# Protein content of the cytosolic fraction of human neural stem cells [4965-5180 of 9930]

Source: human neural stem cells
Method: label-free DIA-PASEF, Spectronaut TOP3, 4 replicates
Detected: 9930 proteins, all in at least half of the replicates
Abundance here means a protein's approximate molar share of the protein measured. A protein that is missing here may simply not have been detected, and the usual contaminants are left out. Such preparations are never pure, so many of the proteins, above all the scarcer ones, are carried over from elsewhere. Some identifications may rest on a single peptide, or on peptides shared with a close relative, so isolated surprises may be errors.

MAN2C1 (Alpha-mannosidase 2C1): 27 ppm, known location: cytoplasm; ARK2N (Protein ARK2N): 27 ppm, known location: nucleus; TOMM7 (Mitochondrial import receptor subunit TOM7 homolog): 27 ppm, known location: mitochondrion; BICD2 (Protein bicaudal D homolog 2): 27 ppm, known location: Golgi and cytoplasm; RACGAP1 (Rac GTPase-activating protein 1): 27 ppm, known location: nucleus and cytoplasm; ITFG1 (T-cell immunomodulatory protein): 27 ppm, known location: secreted and membrane; ITM2B (Integral membrane protein 2B): 27 ppm, known location: Golgi and cell membrane; RCE1 (CAAX prenyl protease 2): 27 ppm, known location: endoplasmic reticulum; ZNF511 (Zinc finger protein 511): 27 ppm, known location: nucleus; CDK11B (Cyclin-dependent kinase 11B): 27 ppm, known location: cytoplasm and nucleus; BEGAIN (Brain-enriched guanylate kinase-associated protein): 27 ppm, known location: cytoplasm and membrane; ZNF93 (Zinc finger protein 93): 27 ppm, known location: nucleus; POTEE (POTE ankyrin domain family member E): 27 ppm; SARDH (Sarcosine dehydrogenase, mitochondrial): 27 ppm, known location: mitochondrion; NEU1 (Sialidase-1): 27 ppm, known location: lysosome and cell membrane.
FOXO3B (Forkhead box protein O3B): 27 ppm, known location: cytoplasm and cytosol; EXD2 (Exonuclease 3'-5' domain-containing protein 2): 27 ppm, known location: mitochondrion and nucleus; UTP6 (U3 small nucleolar RNA-associated protein 6 homolog): 27 ppm, known location: nucleus and nucleolus; LRRC8A (Volume-regulated anion channel subunit LRRC8A): 27 ppm, known location: cell membrane and lysosome; HSPA1L (Heat shock 70 kDa protein 1-like): 27 ppm; AFG2B (ATPase family gene 2 protein homolog B): 26 ppm, known location: cytoplasm and cytoskeleton; GUF1 (Translation factor GUF1, mitochondrial): 26 ppm, known location: mitochondrion; GCC1 (GRIP and coiled-coil domain-containing protein 1): 26 ppm, known location: cytoplasm and Golgi; DERL2 (Derlin-2): 26 ppm, known location: endoplasmic reticulum; SPTB (Spectrin beta chain, erythrocytic): 26 ppm, known location: cytoplasm and cytoskeleton; BRAF (Serine/threonine-protein kinase B-raf): 26 ppm, known location: nucleus and cytoplasm; HS1BP3 (HCLS1-binding protein 3): 26 ppm; ACBD5 (Acyl-CoA-binding domain-containing protein 5): 26 ppm, known location: peroxisome; TLK2 (Serine/threonine-protein kinase tousled-like 2): 26 ppm, known location: nucleus and nucleoplasm; FAM111B (Serine protease FAM111B): 26 ppm.
SNX30 (Sorting nexin-30): 26 ppm, known location: early endosome membrane; NFKB1 (Nuclear factor NF-kappa-B p105 subunit): 26 ppm, known location: cytoplasm and nucleus; PRR3 (Proline-rich protein 3): 26 ppm; USP4 (Ubiquitin carboxyl-terminal hydrolase 4): 26 ppm, known location: cytoplasm and nucleus; THEM6 (Protein THEM6): 26 ppm, known location: secreted; KATNB1 (Katanin p80 WD40 repeat-containing subunit B1): 26 ppm, known location: cytoplasm and cytoskeleton; KIF1C (Kinesin-like protein KIF1C): 26 ppm, known location: cytoplasm and cytoskeleton; EMC10 (ER membrane protein complex subunit 10): 26 ppm, known location: endoplasmic reticulum and secreted; B4GALT1 (Beta-1,4-galactosyltransferase 1): 26 ppm, known location: Golgi and cell membrane; FBXO10 (F-box only protein 10): 26 ppm, known location: cytoplasm; UTP25 (U3 small nucleolar RNA-associated protein 25 homolog): 26 ppm, known location: nucleus and nucleolus; ARFGAP3 (ADP-ribosylation factor GTPase-activating protein 3): 26 ppm, known location: cytoplasm and Golgi; GUK1 (Guanylate kinase): 26 ppm, known location: photoreceptor inner segment and cytoplasm; DGUOK (Deoxyguanosine kinase, mitochondrial): 26 ppm, known location: mitochondrion; AATF (Protein AATF): 26 ppm, known location: nucleus and nucleolus.
AMZ2 (Archaemetzincin-2): 26 ppm; RGS10 (Regulator of G-protein signaling 10): 26 ppm, known location: cytoplasm and cytosol; PRMT7 (Protein arginine N-methyltransferase 7): 26 ppm, known location: cytoplasm and cytosol; VSNL1 (Visinin-like protein 1): 26 ppm; YEATS2 (YEATS domain-containing protein 2): 26 ppm, known location: nucleus; INPP5A (Inositol polyphosphate-5-phosphatase A): 26 ppm, known location: cell membrane and cell projection; SUPT7L (STAGA complex 65 subunit gamma): 26 ppm, known location: nucleus; MED31 (Mediator of RNA polymerase II transcription subunit 31): 26 ppm, known location: nucleus; TRMT61A (tRNA (adenine(58)-N(1))-methyltransferase catalytic subunit TRMT61A): 26 ppm, known location: nucleus; SLC44A2 (Choline transporter-like protein 2): 26 ppm, known location: cell membrane and mitochondrion; PBX2 (Pre-B-cell leukemia transcription factor 2): 26 ppm, known location: nucleus; ARAF (Serine/threonine-protein kinase A-Raf): 26 ppm; XPC (DNA repair protein complementing XP-C cells): 26 ppm, known location: nucleus and chromosome; BAK1 (Bcl-2 homologous antagonist/killer): 26 ppm, known location: mitochondrion; GPR26 (G-protein coupled receptor 26): 26 ppm, known location: cell membrane.
ATG12 (Ubiquitin-like protein ATG12): 26 ppm, known location: cytoplasm and preautophagosomal structure membrane; FANCB (Fanconi anemia group B protein): 26 ppm, known location: nucleus; FIGNL2 (Fidgetin-like protein 2): 26 ppm, known location: cytoplasm and cell cortex; RALGAPA2 (Ral GTPase-activating protein subunit alpha-2): 26 ppm, known location: cytoplasm; PAN2 (PAN2-PAN3 deadenylation complex catalytic subunit PAN2): 26 ppm, known location: cytoplasm and p-body; BBX (HMG box transcription factor BBX): 26 ppm, known location: nucleus; CUEDC1 (CUE domain-containing protein 1): 26 ppm; POLB (DNA polymerase beta): 26 ppm, known location: nucleus and cytoplasm; PSMC3IP (Homologous-pairing protein 2 homolog): 26 ppm, known location: nucleus; TAF12 (Transcription initiation factor TFIID subunit 12): 26 ppm, known location: nucleus; UGGT2 (UDP-glucose:glycoprotein glucosyltransferase 2): 26 ppm, known location: endoplasmic reticulum; YY1 (Transcriptional repressor protein YY1): 26 ppm, known location: nucleus; GGT7 (Glutathione hydrolase 7): 26 ppm, known location: membrane; TRA2A (Transformer-2 protein homolog alpha): 26 ppm, known location: nucleus; NSA2 (Ribosome biogenesis protein NSA2 homolog): 26 ppm, known location: nucleus and nucleolus.
ZNF260 (Zinc finger protein 260): 26 ppm, known location: nucleus; USP1 (Ubiquitin carboxyl-terminal hydrolase 1): 26 ppm, known location: nucleus; PARP14 (Protein mono-ADP-ribosyltransferase PARP14): 26 ppm, known location: nucleus and cytoplasm; NAXD (ATP-dependent (S)-NAD(P)H-hydrate dehydratase): 26 ppm, known location: mitochondrion; TMEM177 (Transmembrane protein 177): 26 ppm, known location: mitochondrion; NCOA3 (Nuclear receptor coactivator 3): 26 ppm, known location: cytoplasm and nucleus; KIF13A (Kinesin-like protein KIF13A): 26 ppm, known location: cytoplasm and cytoskeleton; TBC1D23 (TBC1 domain family member 23): 26 ppm, known location: Golgi and cytoplasmic vesicle; RBM19 (Probable RNA-binding protein 19): 26 ppm, known location: nucleus and nucleolus; SELENOF (Selenoprotein F): 26 ppm, known location: endoplasmic reticulum; TMED8 (Protein TMED8): 26 ppm; ACOT8 (Acyl-coenzyme A thioesterase 8): 26 ppm, known location: peroxisome; FAM133B (Protein FAM133B): 26 ppm; RALGAPA1 (Ral GTPase-activating protein subunit alpha-1): 26 ppm, known location: cytoplasm and nucleus; NKIRAS2 (NF-kappa-B inhibitor-interacting Ras-like protein 2): 26 ppm, known location: cytoplasm.
GALT (Galactose-1-phosphate uridylyltransferase): 26 ppm; HUS1 (Checkpoint protein HUS1): 26 ppm, known location: nucleus and cytoplasm; RABGGTB (Geranylgeranyl transferase type-2 subunit beta): 26 ppm; EHMT2 (Histone-lysine N-methyltransferase EHMT2): 26 ppm, known location: nucleus and chromosome; LIPA (Lysosomal acid lipase/cholesteryl ester hydrolase): 26 ppm, known location: lysosome; PDPK1 (3-phosphoinositide-dependent protein kinase 1): 26 ppm, known location: cytoplasm and nucleus; POLI (DNA polymerase iota): 26 ppm, known location: nucleus; MRFAP1 (MORF4 family-associated protein 1): 26 ppm, known location: nucleus and cytoplasm; SFSWAP (Splicing factor, suppressor of white-apricot homolog): 26 ppm, known location: nucleus; ZNF281 (Zinc finger protein 281): 26 ppm, known location: nucleus; MAP7D3 (MAP7 domain-containing protein 3): 26 ppm, known location: cytoplasm and cytoskeleton; PRKAA2 (5'-AMP-activated protein kinase catalytic subunit alpha-2): 26 ppm, known location: cytoplasm and nucleus; CDC27 (Cell division cycle protein 27 homolog): 26 ppm, known location: nucleus and cytoplasm; MAF (Transcription factor Maf): 26 ppm, known location: nucleus; GNAO1 (Guanine nucleotide-binding protein G(o) subunit alpha): 26 ppm, known location: cell membrane and membrane.
USP8 (Ubiquitin carboxyl-terminal hydrolase 8): 26 ppm, known location: cytoplasm and nucleus; RBM23 (Probable RNA-binding protein 23): 26 ppm, known location: nucleus; MRPL51 (Large ribosomal subunit protein mL51): 26 ppm, known location: mitochondrion; PLP1 (Myelin proteolipid protein): 26 ppm, known location: cell membrane and myelin membrane; TRAPPC9 (Trafficking protein particle complex subunit 9): 26 ppm, known location: Golgi and endoplasmic reticulum; COA7 (Cytochrome c oxidase assembly factor 7): 26 ppm, known location: mitochondrion; NINL (Ninein-like protein): 26 ppm, known location: cytoplasm and cytoskeleton; HNRNPA1L2 (Heterogeneous nuclear ribonucleoprotein A1-like 2): 26 ppm, known location: nucleus and cytoplasm; KHDRBS3 (KH domain-containing, RNA-binding, signal transduction-associated protein 3): 26 ppm, known location: nucleus; METTL15 (12S rRNA N(4)-cytidine methyltransferase METTL15): 26 ppm, known location: mitochondrion; ZCCHC17 (Zinc finger CCHC domain-containing protein 17): 26 ppm, known location: nucleus and nucleolus; NBEA (Neurobeachin): 26 ppm, known location: cytoplasm and membrane; MBIP (MAP3K12-binding inhibitory protein 1): 25 ppm, known location: nucleus and cytoplasm; RAD54B (DNA repair and recombination protein RAD54B): 25 ppm, known location: nucleus; ROR2 (Tyrosine-protein kinase transmembrane receptor ROR2): 25 ppm, known location: cell membrane.
PTGR3 (Prostaglandin reductase 3): 25 ppm, known location: peroxisome; MRPL57 (Large ribosomal subunit protein mL63): 25 ppm, known location: mitochondrion; ADSS1 (Adenylosuccinate synthetase isozyme 1): 25 ppm, known location: cytoplasm; ECD (Protein ecdysoneless homolog): 25 ppm, known location: cytoplasm and nucleus; TRAF3IP1 (TRAF3-interacting protein 1): 25 ppm, known location: cytoplasm and cytoskeleton; ZC3H13 (Zinc finger CCCH domain-containing protein 13): 25 ppm, known location: nucleus and nucleoplasm; CWF19L2 (CWF19-like protein 2): 25 ppm; GPC2 (Glypican-2): 25 ppm, known location: cell membrane and secreted; ZDHHC7 (Palmitoyltransferase ZDHHC7): 25 ppm, known location: Golgi; KIF23 (Kinesin-like protein KIF23): 25 ppm, known location: nucleus and cytoplasm; NCBP3 (Nuclear cap-binding protein subunit 3): 25 ppm, known location: nucleus and cytoplasm; ZGPAT (Zinc finger CCCH-type with G patch domain-containing protein): 25 ppm, known location: nucleus; NSMCE1 (Non-structural maintenance of chromosomes element 1 homolog): 25 ppm, known location: nucleus and chromosome; LMO4 (LIM domain transcription factor LMO4): 25 ppm; TAF5 (Transcription initiation factor TFIID subunit 5): 25 ppm, known location: nucleus.
CENPE (Centromere-associated protein E): 25 ppm, known location: chromosome and centromere; ECSIT (Evolutionarily conserved signaling intermediate in Toll pathway, mitochondrial): 25 ppm, known location: cytoplasm and nucleus; MED28 (Mediator of RNA polymerase II transcription subunit 28): 25 ppm, known location: nucleus and cytoplasm; RAB22A (Ras-related protein Rab-22A): 25 ppm, known location: endosome membrane and cell membrane; BLTP1 (Bridge-like lipid transfer protein family member 1): 25 ppm, known location: cell membrane and endoplasmic reticulum; SPECC1 (Cytospin-B): 25 ppm, known location: nucleus and membrane; NPAS2 (Neuronal PAS domain-containing protein 2): 25 ppm, known location: nucleus; FBXW8 (F-box/WD repeat-containing protein 8): 25 ppm, known location: cytoplasm and perinuclear region; PDE5A (cGMP-specific 3',5'-cyclic phosphodiesterase): 25 ppm; GATAD2A (Transcriptional repressor p66-alpha): 25 ppm, known location: nucleus and chromosome; MAN1A2 (Mannosyl-oligosaccharide 1,2-alpha-mannosidase IB): 25 ppm, known location: Golgi; SETD2 (Histone-lysine N-methyltransferase SETD2): 25 ppm, known location: nucleus and chromosome; GABARAPL1 (Gamma-aminobutyric acid receptor-associated protein-like 1): 25 ppm, known location: cytoplasmic vesicle and autophagosome; RAB3B (Ras-related protein Rab-3B): 25 ppm, known location: cell membrane and Golgi; CRADD (Death domain-containing protein CRADD): 25 ppm, known location: cytoplasm and nucleus.
CDC42EP1 (Cdc42 effector protein 1): 25 ppm, known location: endomembrane system and cytoplasm; EPS8 (Epidermal growth factor receptor kinase substrate 8): 25 ppm, known location: cytoplasm and cell cortex; MBD4 (Methyl-CpG-binding domain protein 4): 25 ppm, known location: nucleus; NIP7 (60S ribosome subunit biogenesis protein NIP7 homolog): 25 ppm, known location: nucleus and nucleolus; MCFD2 (Multiple coagulation factor deficiency protein 2): 25 ppm, known location: endoplasmic reticulum and Golgi; CEND1 (Cell cycle exit and neuronal differentiation protein 1): 25 ppm, known location: membrane; CNRIP1 (CB1 cannabinoid receptor-interacting protein 1): 25 ppm; HSPG2 (Basement membrane-specific heparan sulfate proteoglycan core protein): 25 ppm, known location: secreted and extracellular space; PPHLN1 (Periphilin-1): 25 ppm, known location: nucleus and cytoplasm; KIF7 (Kinesin-like protein KIF7): 25 ppm, known location: cell projection and cilium; ACOX3 (Peroxisomal acyl-coenzyme A oxidase 3): 25 ppm, known location: peroxisome; SOWAHA (Ankyrin repeat domain-containing protein SOWAHA): 25 ppm; MOB3B (MOB kinase activator 3B): 25 ppm; ELP5 (Elongator complex protein 5): 25 ppm, known location: nucleus and cytoplasm; SLC27A4 (Long-chain fatty acid transport protein 4): 25 ppm, known location: endoplasmic reticulum.
MZT1 (Mitotic-spindle organizing protein 1): 25 ppm, known location: cytoplasm and cytoskeleton; SEMA4D (Semaphorin-4D): 25 ppm, known location: cell membrane; PARS2 (Probable proline--tRNA ligase, mitochondrial): 25 ppm, known location: mitochondrion; ING1 (Inhibitor of growth protein 1): 25 ppm, known location: nucleus; OXNAD1 (Oxidoreductase NAD-binding domain-containing protein 1): 25 ppm; AAK1 (AP2-associated protein kinase 1): 25 ppm, known location: cell membrane and membrane; CREG1 (Protein CREG1): 25 ppm, known location: secreted; PHF2 (Lysine-specific demethylase PHF2): 25 ppm, known location: nucleus and nucleolus; RICTOR (Rapamycin-insensitive companion of mTOR): 25 ppm, known location: cell membrane and endoplasmic reticulum; ROBO1 (Roundabout homolog 1): 25 ppm, known location: cell membrane and cell projection; LIX1 (Protein limb expression 1 homolog): 25 ppm; PRCC (Proline-rich protein PRCC): 25 ppm, known location: nucleus; TRMT10A (tRNA methyltransferase 10 homolog A): 25 ppm, known location: nucleus and nucleolus; ERLEC1 (Endoplasmic reticulum lectin 1): 25 ppm, known location: endoplasmic reticulum; HERC2 (E3 ubiquitin-protein ligase HERC2): 25 ppm, known location: cytoplasm and cytoskeleton.
CCNT1 (Cyclin-T1): 25 ppm, known location: nucleus; ITPR1 (Inositol 1,4,5-trisphosphate-gated calcium channel ITPR1): 25 ppm, known location: endoplasmic reticulum and cytoplasmic vesicle; LACTB (Serine beta-lactamase-like protein LACTB, mitochondrial): 25 ppm, known location: mitochondrion; FAM210B (Protein FAM210B, mitochondrial): 25 ppm, known location: mitochondrion; TMED3 (Transmembrane emp24 domain-containing protein 3): 25 ppm, known location: endoplasmic reticulum and Golgi; CRIPT (Cysteine-rich PDZ-binding protein): 25 ppm, known location: cytoplasm and synapse; ABLIM1 (Actin-binding LIM protein 1): 25 ppm, known location: cytoplasm and cytoskeleton; ARSK (Arylsulfatase K): 25 ppm, known location: secreted and lysosome; EMB (Embigin): 25 ppm, known location: cell membrane and synapse; TSC1 (Hamartin): 25 ppm, known location: lysosome and cytoplasm; ALG1 (Chitobiosyldiphosphodolichol beta-mannosyltransferase): 25 ppm, known location: endoplasmic reticulum; CASP2 (Caspase-2): 25 ppm; ECE1 (Endothelin-converting enzyme 1): 25 ppm, known location: cell membrane; SLC12A4 (Solute carrier family 12 member 4): 25 ppm, known location: cell membrane; WDR7 (WD repeat-containing protein 7): 25 ppm.
MYO10 (Unconventional myosin-X): 25 ppm, known location: cytoplasm and cytosol; CDKN1A (Cyclin-dependent kinase inhibitor 1): 25 ppm, known location: cytoplasm and nucleus; ANGEL2 (Protein angel homolog 2): 25 ppm; TMEM9 (Proton-transporting V-type ATPase complex assembly regulator TMEM9): 25 ppm, known location: lysosome and late endosome membrane; RAB12 (Ras-related protein Rab-12): 25 ppm, known location: recycling endosome membrane and lysosome; CAMK1 (Calcium/calmodulin-dependent protein kinase type 1): 25 ppm, known location: cytoplasm and nucleus; VEZT (Vezatin): 25 ppm, known location: cell membrane and cell projection; MAML1 (Mastermind-like protein 1): 25 ppm, known location: nucleus; PROM1 (Prominin-1): 25 ppm, known location: apical cell membrane and cell projection; COQ6 (Ubiquinone biosynthesis monooxygenase COQ6, mitochondrial): 25 ppm, known location: mitochondrion and Golgi; TRPT1 (tRNA 2'-phosphotransferase 1): 25 ppm; CD99L2 (CD99 antigen-like protein 2): 25 ppm, known location: cell membrane and cell junction; SORL1 (Sortilin-related receptor): 25 ppm, known location: Golgi and endosome membrane; EFR3B (Protein EFR3 homolog B): 25 ppm, known location: cell membrane and cytoplasm; PKP4 (Plakophilin-4): 25 ppm, known location: cell junction and desmosome.
FMNL2 (Formin-like protein 2): 25 ppm, known location: cytoplasm; RAP1B (Ras-related protein Rap-1b): 25 ppm, known location: cell membrane and cytoplasm; STX3 (Syntaxin-3): 25 ppm, known location: apical cell membrane and nucleus; PAK3 (Serine/threonine-protein kinase PAK 3): 25 ppm, known location: cytoplasm; POLR1E (DNA-directed RNA polymerase I subunit RPA49): 25 ppm, known location: nucleus and nucleolus; SLC17A5 (Sialin): 24 ppm, known location: basolateral cell membrane and cytoplasmic vesicle.